**FNIP2-associated proteins in human HEK293 cells: tagged FNIP2 pull-down versus empty-vector control**

FNIP1 and FNIP2 are folliculin-interacting proteins that also act as co-chaperones of the Hsp90 chaperone machinery, which governs the stability and ligand responsiveness of clients such as steroid hormone receptors. Tagged FNIP2 was expressed in human HEK293 cells and affinity-purified, and the co-purifying proteins were compared with the same purification from cells carrying an empty vector.

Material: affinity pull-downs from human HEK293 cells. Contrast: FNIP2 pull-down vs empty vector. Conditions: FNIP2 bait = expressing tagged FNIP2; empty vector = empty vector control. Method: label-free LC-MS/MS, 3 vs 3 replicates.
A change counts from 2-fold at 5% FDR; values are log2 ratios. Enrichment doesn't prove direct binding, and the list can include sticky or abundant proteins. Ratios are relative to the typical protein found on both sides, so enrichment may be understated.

Of 831 proteins tested, 21 were enriched.

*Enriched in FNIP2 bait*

| Gene | Name | Log2 fold change | Replicates agreeing | q |
| --- | --- | --- | --- | --- |
| FNIP2 | Folliculin-interacting protein 2 | +10.2 | 3/3 | 0.001 |
| FLCN | Folliculin | +7.1 | 3/3 | 0.0006 |

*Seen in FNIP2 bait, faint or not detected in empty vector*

| Symbol | Name | Replicates detected |
| --- | --- | --- |
| FNIP1 | Folliculin-interacting protein 1 | 3/3 |
| FBXW11 | F-box/WD repeat-containing protein 11 | 3/3 |
| TUBB2A | Tubulin beta-2A chain | 3/3 |
| BTRC | F-box/WD repeat-containing protein 1A | 3/3 |
| SLC25A5 | ADP/ATP translocase 2 | 3/3 |
| HACD3 | Very-long-chain (3R)-3-hydroxyacyl-CoA dehydratase 3 | 3/3 |
| RPN2 | Dolichyl-diphosphooligosaccharide--protein glycosyltransferase subunit 2 | 3/3 |
| HLA-C | HLA class I histocompatibility antigen, C alpha chain | 3/3 |
| WDTC1 | WD and tetratricopeptide repeats protein 1 | 3/3 |
| FANCD2 | Fanconi anemia group D2 protein | 3/3 |
| FMR1 | Fragile X messenger ribonucleoprotein 1 | 3/3 |
| MRPS18B | Small ribosomal subunit protein mS40 | 3/3 |
| SLC25A10 | Mitochondrial dicarboxylate carrier | 3/3 |
| XPO1 | Exportin-1 | 3/3 |
| UBE2G2 | Ubiquitin-conjugating enzyme E2 G2 | 3/3 |
| ATAD3A/ATAD3B | ATPase family AAA domain-containing protein 3A | 3/3 |
| DICER1 | Endoribonuclease Dicer | 3/3 |
| SEC16A | Protein transport protein Sec16A | 3/3 |
| AFG2A | ATPase family gene 2 protein homolog A | 3/3 |

Folliculin (FLCN) and FNIP1 are the most strongly enriched partners after the bait itself, which fits the known folliculin–FNIP complex and the study's report that FNIP1 and FNIP2 associate. Both substrate receptors of the β-TrCP ubiquitin ligase, BTRC and its paralog FBXW11, were detected only with the bait. Proteins found only in the bait purification at low levels, such as mitochondrial carriers or ER translocon components, may be nonspecific background rather than true partners.